Title: Tcaf1, TRPM8 channel-associated factor 1, Mus musculus

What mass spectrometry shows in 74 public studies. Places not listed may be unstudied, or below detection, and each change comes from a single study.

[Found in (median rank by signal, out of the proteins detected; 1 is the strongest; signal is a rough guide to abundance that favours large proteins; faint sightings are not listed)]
muscle stem cells | rank 710 of 6900 (1 study)
olfactory bulb | rank 990 of 3600 (1 study)
embryo head | rank 1700 of 7400 (1 study)
head | rank 1600 of 5800 (1 study)
spinal cord neural stem cells | rank 1800 of 5400 (1 study)
somites | rank 2100 of 7500 (1 study)
cortical GFP-negative cells | rank 1700 of 3900 (2 studies, 1200 to 2200)
neuroblastoma tumor | rank 2500 of 8200 (2 studies, 2000 to 3000)
anterior presomitic mesoderm | rank 2400 of 7500 (1 study)
neocortex | rank 2100 of 5100 (1 study)
cortical neurons (Mus musculus with West Nile virus) | rank 2300 of 4800 (1 study)
cortical neurons | rank 2600 of 6000 (5 studies, 2200 to 4100)
posterior presomitic mesoderm | rank 2900 of 7400 (1 study)
hippocampal neurons | rank 3200 of 8000 (1 study)
retinal progenitor cells | rank 2500 of 4700 (1 study)
spinal cord stem cell cultures | rank 2700 of 4900 (1 study)
embryo | rank 3000 of 5700 (1 study)
gastruloids | rank 3000 of 5500 (1 study)
tenocytes | rank 3200 of 6200 (1 study)
B16-F10 cells | rank 3600 of 7400 (1 study)
striatum | rank 3300 of 5800 (4 studies, 2100 to 4500)
hippocampus | rank 3700 of 7300 (3 studies, 2100 to 4200)
embryonic cerebral cortex | rank 3500 of 6200 (2 studies, 3300 to 3600)
cortical astrocytes | rank 3600 of 6500 (1 study)
Neuro-2a cells | rank 3800 of 7200 (2 studies, 2900 to 4800)
dentate gyrus | rank 3100 of 4700 (1 study)
dorsal root ganglion | rank 4300 of 8800 (2 studies, 4000 to 4600)
midbrain | rank 3300 of 5100 (1 study)
primary neurons | rank 4500 of 9200 (1 study)
embryonic fibroblasts | rank 4100 of 7300 (8 studies, middle half 2800 to 4500)
nucleus accumbens | rank 3600 of 5400 (1 study)
gonadal white adipocytes | rank 4300 of 7600 (1 study)
thalamus | rank 4700 of 8800 (1 study)
brain | rank 4300 of 7200 (8 studies, middle half 3900 to 4600)
cerebral cortex | rank 4400 of 7200 (3 studies, 3200 to 5600)
retina | rank 4400 of 7300 (1 study)
cerebellum | rank 4300 of 6900 (1 study)
hypothalamus | rank 4400 of 7100 (3 studies, 4300 to 4900)
NSC-34 cells | rank 4300 of 6300 (1 study)
pancreatic islets | rank 5000 of 8500 (2 studies, 4400 to 5600)
NIH-3T3 cells | rank 4700 of 6800 (1 study)
glomeruli | rank 5700 of 9700 (1 study)
podocytes | rank 5100 of 7400 (1 study)
visceral adipose tissue | rank 5700 of 8700 (1 study)
subcutaneous adipose tissue | rank 5900 of 8700 (1 study)

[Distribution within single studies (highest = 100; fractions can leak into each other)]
fractions of neural stem cells: cytosol 100, whole 63, nucleus 34

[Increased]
Igf2 GGCT motif deletion vs wild type, in C2C12 mouse myoblast cell lysates: 1.8-fold
Acly shRNA knockdown vs control, in mouse C3H10T1/2 cells: 2.8-fold (n=3)
72 h vs 0 h, in mouse embryonic stem cell-derived gastruloids: quantified only in 72 h (n=3)
96 h vs 0 h, in mouse embryonic stem cell-derived gastruloids: 1.5-fold (n=3)
120 h vs 0 h, in mouse embryonic stem cell-derived gastruloids: quantified only in 120 h (n=3)
Lrrc58 siRNA B vs scramble siRNA, in primary hepatocytes isolated from mouse liver, cultured: 1.5-fold (n=5)

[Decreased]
4 weeks vs 1 week of age, in brain of C57BL/6J mice: 2.3-fold (n=9)
200 nM halofuginone (5 h) vs untreated, in eIF2α S/S cells, in mouse embryonic fibroblasts with wild-type eIF2α (S/S): 2-fold (n=2)
200 nM halofuginone (5 h) vs untreated, in eIF2α A/A cells, in mouse embryonic fibroblasts with non-phosphorylatable eIF2α (S51A, A/A): 1.6-fold (n=2)
48 h vs 0 h, in mouse embryonic stem cell-derived gastruloids: 2.9-fold (n=3)
liver-specific Uox knockout vs control, in kidney of mice with hepatocyte-specific Uox deletion and control mice: 2.2-fold (n=6)

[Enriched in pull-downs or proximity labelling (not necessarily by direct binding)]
microcystin-LR beads vs empty beads, double knockout cells, in microcystin-LR bead pull-downs from mouse embryonic fibroblasts: 2.8-fold (n=3)

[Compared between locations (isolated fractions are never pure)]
dorsal spinal cord vs dorsal root ganglia, in Mus musculus: 2.2-fold lower (n=6)
GFP-positive vs reporter-negative cells, in FACS-sorted cells from mouse embryonic stem cell-derived gastruloids: 1.8-fold higher (n=3)
nucleus vs whole cell input, in mouse neural stem cells: 1.7-fold lower (n=4)
nucleus vs cytosol, in mouse neural stem cells: 2.7-fold lower (n=4)

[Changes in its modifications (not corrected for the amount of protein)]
S860 phosphorylation (Q8BNE1): dexamethasone vs untreated, both unstimulated, in mouse 3T3-L1 adipocytes differentiated in culture: 4-fold higher (n=4)